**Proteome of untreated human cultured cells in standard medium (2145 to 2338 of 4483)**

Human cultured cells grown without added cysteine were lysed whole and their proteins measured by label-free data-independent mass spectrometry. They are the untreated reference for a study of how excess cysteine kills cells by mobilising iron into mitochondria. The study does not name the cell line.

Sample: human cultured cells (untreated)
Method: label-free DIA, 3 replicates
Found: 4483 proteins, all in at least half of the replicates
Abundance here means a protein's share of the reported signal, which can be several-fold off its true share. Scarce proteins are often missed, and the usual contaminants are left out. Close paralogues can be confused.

rank	symbol	name	abundance (ppm)
2145	CLINT1	Clathrin interactor 1	73
2146	BTAF1	TATA-binding protein-associated factor 172	72
2147	TM9SF2	Transmembrane 9 superfamily member 2	72
2148	JMJD6	Bifunctional arginine demethylase and lysyl-hydroxylase JMJD6	72
2149	RAB9A	Ras-related protein Rab-9A	72
2150	GPHN	Gephyrin	72
2151	EMG1	Ribosomal RNA small subunit methyltransferase NEP1	72
2152	AARSD1	Alanyl-tRNA editing protein Aarsd1	72
2153	ARMT1	Damage-control phosphatase ARMT1	72
2154	GCLM	Glutamate--cysteine ligase regulatory subunit	72
2155	PAPSS2	Bifunctional 3'-phosphoadenosine 5'-phosphosulfate synthase 2	72
2156	RAB35	Ras-related protein Rab-35	72
2157	VAMP3	Vesicle-associated membrane protein 3	72
2158	TRMT1	tRNA (guanine(26)-N(2))-dimethyltransferase	72
2159	BCAT2	Branched-chain-amino-acid aminotransferase, mitochondrial	72
2160	SLC4A7	Sodium bicarbonate cotransporter 3	72
2161	ACAD11	Acyl-CoA dehydrogenase family member 11	72
2162	NUP54	Nucleoporin p54	72
2163	LMF2	Lipase maturation factor 2	72
2164	METTL3	N(6)-adenosine-methyltransferase catalytic subunit METTL3	72
2165	AP3M1	AP-3 complex subunit mu-1	72
2166	PAK1	Serine/threonine-protein kinase PAK 1	72
2167	COPS7A	COP9 signalosome complex subunit 7a	72
2168	NDUFA6	NADH dehydrogenase [ubiquinone] 1 alpha subcomplex subunit 6	71
2169	RPRD1A	Regulation of nuclear pre-mRNA domain-containing protein 1A	71
2170	MAIP1	m-AAA protease-interacting protein 1, mitochondrial	71
2171	CDC34	Ubiquitin-conjugating enzyme E2 R1	71
2172	RO60	RNA-binding protein RO60	71
2173	EXOSC5	Exosome complex component RRP46	71
2174	WRNIP1	ATPase WRNIP1	71
2175	POLR2B	DNA-directed RNA polymerase II subunit RPB2	71
2176	EXOC8	Exocyst complex component 8	71
2177	AAR2	Protein AAR2 homolog	71
2178	RAB5A	Ras-related protein Rab-5A	71
2179	EIF2B4	Translation initiation factor eIF2B subunit delta	71
2180	USP22	Ubiquitin carboxyl-terminal hydrolase 22	71
2181	TIMM17B	Mitochondrial import inner membrane translocase subunit Tim17-B	71
2182	LNPK	Endoplasmic reticulum junction formation protein lunapark	71
2183	UBR5	E3 ubiquitin-protein ligase UBR5	71
2184	NDUFB6	NADH dehydrogenase [ubiquinone] 1 beta subcomplex subunit 6	71
2185	MRPL10	Large ribosomal subunit protein uL10m	71
2186	ARFIP1	Arfaptin-1	71
2187	SPRYD7	SPRY domain-containing protein 7	71
2188	KIF2C	Kinesin-like protein KIF2C	71
2189	TES	Testin	71
2190	ANKRD54	Ankyrin repeat domain-containing protein 54	70
2191	IK	Protein Red	70
2192	IPO9	Importin-9	70
2193	ZMYM4	Zinc finger MYM-type protein 4	70
2194	CNOT10	CCR4-NOT transcription complex subunit 10	70
2195	THUMPD1	THUMP domain-containing protein 1	70
2196	TOMM20	Mitochondrial import receptor subunit TOM20 homolog	70
2197	ABHD11	sn-1-specific diacylglycerol lipase ABHD11	70
2198	LARP4	La-related protein 4	70
2199	RIDA	2-iminobutanoate/2-iminopropanoate deaminase	70
2200	PMM2	Phosphomannomutase 2	70
2201	DUSP3	Dual specificity protein phosphatase 3	70
2202	MRPS11	Small ribosomal subunit protein uS11m	70
2203	PDCD2	Programmed cell death protein 2	70
2204	GCC2	GRIP and coiled-coil domain-containing protein 2	70
2205	LCLAT1	Lysocardiolipin acyltransferase 1	70
2206	NHLRC2	NHL repeat-containing protein 2	70
2207	EEA1	Early endosome antigen 1	70
2208	RANBP2	E3 SUMO-protein ligase RanBP2	70
2209	RNF181	E3 ubiquitin-protein ligase RNF181	70
2210	ABHD14B	Putative protein-lysine deacylase ABHD14B	70
2211	GET4	Golgi to ER traffic protein 4 homolog	70
2212	FLYWCH2	FLYWCH family member 2	70
2213	ETFDH	Electron transfer flavoprotein-ubiquinone oxidoreductase, mitochondrial	70
2214	IRF2BP2	Interferon regulatory factor 2-binding protein 2	70
2215	POLDIP3	Polymerase delta-interacting protein 3	69
2216	TMEM214	Transmembrane protein 214	69
2217	LAS1L	Ribosomal biogenesis protein LAS1L	69
2218	SMNDC1	Survival of motor neuron-related-splicing factor 30	69
2219	ARHGAP1	Rho GTPase-activating protein 1	69
2220	TRUB1	Pseudouridylate synthase TRUB1	69
2221	JAM3	Junctional adhesion molecule C	69
2222	MRFAP1	MORF4 family-associated protein 1	69
2223	CAMK2G	Calcium/calmodulin-dependent protein kinase type II subunit gamma	69
2224	RGS10	Regulator of G-protein signaling 10	69
2225	MPC1	Mitochondrial pyruvate carrier 1	69
2226	IKBIP	Inhibitor of nuclear factor kappa-B kinase-interacting protein	69
2227	SCARB1	Scavenger receptor class B member 1	68
2228	ZNF706	Zinc finger protein 706	68
2229	RETREG3	Reticulophagy regulator 3	68
2230	SMN1	Survival motor neuron protein	68
2231	GIGYF2	GRB10-interacting GYF protein 2	68
2232	EPB41L3	Erythrocyte membrane protein band 4.1 like 3	68
2233	SHMT1	Serine hydroxymethyltransferase, cytosolic	68
2234	THYN1	Thymocyte nuclear protein 1	68
2235	RPAP3	RNA polymerase II-associated protein 3	68
2236	TSG101	Tumor susceptibility gene 101 protein	68
2237	AKAP8L	A-kinase anchor protein 8-like	68
2238	SLC35B1	Solute carrier family 35 member B1	68
2239	GRIPAP1	GRIP1 associated protein 1	68
2240	THUMPD3	tRNA (guanine(6)-N(2))-methyltransferase THUMP3	68
2241	DDRGK1	DDRGK domain-containing protein 1	68
2242	AGFG1	Arf-GAP domain and FG repeat-containing protein 1	68
2243	CTPS2	CTP synthase 2	67
2244	LYPLAL1	Lysophospholipase-like protein 1	67
2245	MRPS18A	Large ribosomal subunit protein mL66	67
2246	OSTF1	Osteoclast-stimulating factor 1	67
2247	NECTIN2	Nectin-2	67
2248	PRKACA	cAMP-dependent protein kinase catalytic subunit alpha	67
2249	GNL2	Nucleolar GTP-binding protein 2	67
2250	L2HGDH	L-2-hydroxyglutarate dehydrogenase, mitochondrial	67
2251	MRPS14	Small ribosomal subunit protein uS14m	67
2252	TEX264	Testis-expressed protein 264	67
2253	TMEM70	Transmembrane protein 70, mitochondrial	67
2254	STRN3	Striatin-3	67
2255	RNF114	E3 ubiquitin-protein ligase RNF114	67
2256	MT2A/MT1G/MT1X	Metallothionein-2	67
2257	ENOPH1	Enolase-phosphatase E1	67
2258	PDCL3	Phosducin-like protein 3	67
2259	GOPC	Golgi-associated PDZ and coiled-coil motif-containing protein	67
2260	RER1	Protein RER1	67
2261	EHD1	EH domain-containing protein 1	67
2262	ANAPC1	Anaphase-promoting complex subunit 1	67
2263	TOR1AIP2	Torsin-1A-interacting protein 2	67
2264	SH3BGRL3	SH3 domain-binding glutamic acid-rich-like protein 3	67
2265	PPP4R3A	Serine/threonine-protein phosphatase 4 regulatory subunit 3A	67
2266	GMPR2	GMP reductase 2	67
2267	PIGS	GPI-anchor transamidase component PIGS	66
2268	PDXK	Pyridoxal kinase	66
2269	PTDSS1	Phosphatidylserine synthase 1	66
2270	FANCD2	Fanconi anemia group D2 protein	66
2271	RTF1	RNA polymerase-associated protein RTF1 homolog	66
2272	NCAPG2	Condensin-2 complex subunit G2	66
2273	MICALL1	MICAL-like protein 1	66
2274	PPT1	Palmitoyl-protein thioesterase 1	66
2275	MAZ	MYC associated zinc finger protein	66
2276	MRPL27	Large ribosomal subunit protein bL27m	66
2277	MTFP1	Mitochondrial fission process protein 1	66
2278	CD2AP	CD2-associated protein	66
2279	GRN	Progranulin	66
2280	KCT2	Keratinocyte-associated transmembrane protein 2	66
2281	TAF2	Transcription initiation factor TFIID subunit 2	66
2282	FAM98B	Protein FAM98B	66
2283	PITHD1	PITH domain-containing protein 1	66
2284	MIEF1	Mitochondrial ribosome and complex I assembly factor AltMIEF1	66
2285	PHAX	Phosphorylated adapter RNA export protein	66
2286	GATB	Glutamyl-tRNA(Gln) amidotransferase subunit B, mitochondrial	66
2287	XRCC1	DNA repair protein XRCC1	66
2288	RNF40	E3 ubiquitin-protein ligase BRE1B	66
2289	HNRNPH3	Heterogeneous nuclear ribonucleoprotein H3	66
2290	FERMT2	Fermitin family homolog 2	66
2291	SEC16A	Protein transport protein Sec16A	65
2292	METAP2	Methionine aminopeptidase 2	65
2293	MRPL40	Large ribosomal subunit protein mL40	65
2294	DHRS4	Dehydrogenase/reductase SDR family member 4	65
2295	GM2A	Ganglioside GM2 activator	65
2296	ACTL6A	Actin-like protein 6A	65
2297	WDHD1	WD repeat and HMG-box DNA-binding protein 1	65
2298	BCKDHA	2-oxoisovalerate dehydrogenase subunit alpha, mitochondrial	65
2299	RAB3GAP1	Rab3 GTPase-activating protein catalytic subunit	65
2300	ABCB7	Iron-sulfur clusters transporter ABCB7, mitochondrial	65
2301	SMARCA5	SWI/SNF-related matrix-associated actin-dependent regulator of chromatin subfamily A member 5	65
2302	MCRIP1	Mapk-regulated corepressor-interacting protein 1	65
2303	ARFIP2	Arfaptin-2	65
2304	CFAP298	Cilia- and flagella-associated protein 298	65
2305	HAGH	Hydroxyacylglutathione hydrolase, mitochondrial	65
2306	RIOK1	Serine/threonine-protein kinase RIO1	65
2307	CCNB1	G2/mitotic-specific cyclin-B1	65
2308	GCA	Grancalcin	65
2309	SIGMAR1	Sigma non-opioid intracellular receptor 1	65
2310	ECD	Protein ecdysoneless homolog	65
2311	SORT1	Sortilin	65
2312	LSM14A	Protein LSM14 homolog A	64
2313	SCARB2	Lysosome membrane protein 2	64
2314	SYNE1	Nesprin-1	64
2315	IWS1	Protein IWS1 homolog	64
2316	AP1S2	AP-1 complex subunit sigma-2	64
2317	GATC	Glutamyl-tRNA(Gln) amidotransferase subunit C, mitochondrial	64
2318	COQ9	Ubiquinone biosynthesis protein COQ9, mitochondrial	64
2319	GLB1	Beta-galactosidase	64
2320	DNAJC3	DnaJ homolog subfamily C member 3	64
2321	SOD2	Superoxide dismutase [Mn], mitochondrial	64
2322	CORO1C	Coronin-1C	64
2323	ASPH	Aspartyl/asparaginyl beta-hydroxylase	64
2324	NUFIP2	FMR1-interacting protein NUFIP2	64
2325	IFRD2	Interferon-related developmental regulator 2	64
2326	ALG5	Dolichyl-phosphate beta-glucosyltransferase	64
2327	BACC1	BPTF-associated chromatin complex component 1	64
2328	MRM3	rRNA methyltransferase 3, mitochondrial	64
2329	HINT2	Adenosine 5'-monophosphoramidase HINT2	64
2330	TRAPPC5	Trafficking protein particle complex subunit 5	63
2331	RBM10	RNA-binding protein 10	63
2332	CGGBP1	CGG triplet repeat-binding protein 1	63
2333	PLS1	Plastin-1	63
2334	OGFOD1	Prolyl 3-hydroxylase OGFOD1	63
2335	C11orf98	Uncharacterized protein C11orf98	63
2336	PAWR	PRKC apoptosis WT1 regulator protein	63
2337	PIP5K1A	Phosphatidylinositol 4-phosphate 5-kinase type-1 alpha	63
2338	GOLGB1	Golgin subfamily B member 1	63